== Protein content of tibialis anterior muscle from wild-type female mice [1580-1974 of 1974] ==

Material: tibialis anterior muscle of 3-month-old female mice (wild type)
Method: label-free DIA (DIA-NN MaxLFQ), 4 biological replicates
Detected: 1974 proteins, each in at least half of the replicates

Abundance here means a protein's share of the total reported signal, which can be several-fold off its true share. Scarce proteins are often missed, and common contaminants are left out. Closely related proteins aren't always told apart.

gene	share (ppm)
Anxa7	17
Abhd12	17
Ap2m1	17
Npepl1	17
Trim55	17
Tfg	17
Sfpq	17
Mesd	17
Hnrnpm	17
Nceh1	17
Amacr	17
Arpc5	17
F13a1	17
Lpp	17
0610011F06Rik	17
Mug1	17
Pithd1	17
Grpel1	17
Snx6	17
Ubl4a	16
Tmed1	16
Bola1	16
Inppl1	16
Prpf19	16
Prx	16
Tapt1	16
Vldlr	16
Stk38	16
Psmd14	16
Ablim2	16
Agk	16
Fscn1	16
Clic4	16
Eno2	16
Usp47	16
Arpc3	16
Mapre2	16
Ganab	16
Copb1	16
Ssbp1	16
Samhd1	16
Slmap	16
Lrp1	16
Bola2	16
Sparc	16
Mcam	16
Mdp1	16
Ighm	16
Ttll12	16
Afg1l	16
CEFIP	16
Epx	16
Gfm2	16
F2	16
Srp72	15
Xirp2	15
Prxl2a	15
Emc3	15
Anpep	15
Tiprl	15
Sec61a2	15
Xdh	15
Mtap	15
Nhlrc2	15
Ppp6r3	15
Mob1b/Mob1a	15
Cpped1	15
Igtp	15
Dynlrb1	15
Coq4	15
Col5a2	15
Tha1	15
Tomm5	15
Sri	15
Eif3i	15
Eif6	15
Ndufaf5	15
Mrpl37	15
Mrps34	15
Creg1	14
Mospd1	14
Acp6	14
Rasip1	14
Crk	14
Parp1	14
Ube3a	14
Eif3m	14
Tmem161a	14
Epb41l2	14
Uchl5	14
Col11a1	14
Lgalsl	14
Mgl2	14
Cdkn1b	14
Ubr4	14
P4ha1	14
Nqo1	14
Yars2	14
Col2a1	14
Csnk1a1	13
Obsl1	13
Rras	13
Igkv5-39	13
Poldip2	13
Arl1	13
Gda	13
Hmbs	13
QNG1	13
Uchl1	13
Dmac2l	13
Mars2	13
Smtn	13
Ubap2l	13
Serpinf2	13
Eif3e	13
Nono	13
Apoe	13
Itih1	13
Rap1gds1	13
Pdk1	13
Dcun1d1	13
Eif2s2	13
Uba3	13
Chordc1	13
Steap4	13
Itih5	13
Mrpl10	13
Eln	13
Itih3	13
Eif5b	13
Zmpste24	12
Tm9sf3	12
Lgals3	12
Klc2	12
Fasn	12
Uap1l1	12
Gpam	12
Lmo7	12
Sntb1	12
Ctnnd1	12
2310061I04Rik	12
Prkag3	12
Dhrs7b	12
Slc44a2	12
Sec23ip	12
Clpx	12
Ybx1	12
Wfs1	12
Maip1	12
Tubb6	12
Tbc1d17	12
Ruvbl1	12
Q8VE95	12
Tsg101	12
Eif5	12
Adi1	12
Prrc1	12
Lrrc59	12
Myh14	12
Chp1	12
Chmp4b	12
Eif3g	12
Add1	12
Upf1	12
Iscu	12
Mrpl17	12
Vwa1	12
Hscb	12
Mtx1	12
Mapre1	12
Pdcl3	12
Etfrf1	12
Tmem167a	12
Tars1	11
Cpe	11
Reep1	11
Ufsp2	11
Efhd2	11
Usp24	11
Afm	11
Ak6	11
Pfdn1	11
Mogs	11
Sephs2	11
Dpp9	11
Alkbh3	11
Ank2	11
Rrbp1	11
Bag6	11
Lemd2	11
Rab8a	11
Eif2a	11
Dst	11
Nmnat3	11
Gaa	11
Shmt2	10
Hspbp1	10
Cars1	10
Pals2	10
Gatb	10
Mrps30	10
Gimap4	10
Uqcc1	10
Minpp1	10
Ggct	10
Stk38l	10
Hectd1	10
Prkcq	10
Sephs1	10
Kcna7	10
Romo1	10
Hras	10
Dlg1	10
Ecsit	10
Cap1	10
Enpp4	9.9
Eif4b	9.9
Cpne1	9.9
Nop58	9.9
Camk1	9.8
Nudt16	9.8
Gmps	9.8
Mrpl3	9.7
Ndrg1	9.7
Fbl/Fbll1	9.7
Carns1	9.6
Add3	9.6
Gmppb	9.6
Mrps2	9.6
Ppox	9.6
Akap1	9.6
Lamtor1	9.6
Cnn3	9.5
Enoph1	9.5
Ckap4	9.5
Cd47	9.5
Tmed2	9.4
Pdxk	9.4
Rraga	9.4
Cdk5	9.4
Hypk	9.3
Serpind1	9.3
Hsd17b11	9.3
Acsf3	9.3
Chchd2	9.2
Slc3a2	9.2
Arpc1b	9.1
Mrps31	9.1
Snap29	9
Ptpmt1	9
Mknk1	9
Dhrs11	9
Fbln5	8.9
Gphn	8.8
Abcc4	8.7
Flot2	8.7
Sec63	8.7
H6pd	8.6
Lrrc39	8.6
Sbf1	8.6
Abhd14b	8.6
Lamp2	8.5
Bdh1	8.5
Nek9	8.4
Tatdn1	8.4
Ublcp1	8.3
Lpin1	8.3
Drg2	8.3
Kif1b	8.3
Ppp2r3a	8.2
Snrpd3	8.1
Cars2	8.1
Arpc4	8.1
Arhgef1	8
Rbm8a	7.9
Pakap	7.9
Eef1e1	7.9
Bst2	7.9
Appl1	7.9
B2m	7.8
Dnajb12	7.7
Art1	7.7
Ube2h	7.6
Psme2	7.6
Inhca	7.5
Abcf3	7.5
Rsl1d1	7.4
Snx12	7.4
Akt2	7.4
Ugdh	7.3
Itga6	7.3
Nubpl	7.2
Clasp1	7.2
Crot	7.1
Lpl	7.1
Sf3b1	7
Naa20	7
Sult1a1	7
Itga1	6.9
Alpl	6.9
Trim28	6.9
Ppm1f	6.8
Cfb	6.8
Mrps35	6.7
Coro1b	6.7
Tor1b	6.7
Actr10	6.7
Arl3	6.7
Sec11a	6.6
Cma1	6.6
Exoc4	6.6
Clint1	6.6
Gcn1	6.5
Ociad1	6.5
Snrpb/Snrpn	6.4
Serpina1e	6.4
Slc25a42	6.4
Cotl1	6.4
Trim16	6.3
Ncstn	6.3
Ranbp2	6.2
Mtor	6.1
Gpcpd1	6
Cmas	6
Fam234a	6
Drg1	6
Diaph1	5.9
Mybbp1a	5.9
Hddc2	5.9
Fmo1	5.9
Dnm2	5.7
Sec24a	5.7
Ptcd3	5.7
Micu3	5.7
Pecam1	5.5
Rhot2	5.5
Pnpla7	5.5
Klc4	5.5
Ttc38	5.4
Commd9	5.4
Commd3	5.3
Bnip2	5.2
Inpp1	5.2
Fnta	5
Sar1a	5
Usp10	5
Napg	5
Ccdc43	4.9
Ttc19	4.9
Akap12	4.9
Gfus	4.9
Herc4	4.8
Mrc1	4.7
S100b	4.7
Myoc	4.7
Nrdc	4.5
Acy1	4.5
Vps13a	4.4
Eif4g3	4.4
Atxn2l	4.4
Serhl	4.2
Prmt5	4.2
Zng1	4.1
Serpina3m	4.1
Ngly1	4.1
Prpf8	4
Aspscr1	3.9
Ppp1r14b	3.8
Utrn	3.7
Naa25	3.7
St3gal6	3.6
Sun1	3.4
Ppp3cb	3.4
Ccdc51	3.3
Itih4	3.3
Comp	3.2
Sirt3	3.1
Asb10	2.9
Chad	2.8
Khsrp	2.8
Ctnnb1	2.8
Daglb	2.6
Cyp4b1	2.6
Ighg1	2.5
Chd4	2.4
Xpo7	2.4
Skic2	2.4
Arpc1a	2.3
Gbf1	1.8
Vps33a	1.8
Nup205	1.3
Pygl	1.1
Pds5b	1.1
Myo1d	0.92
Ptgis	0.5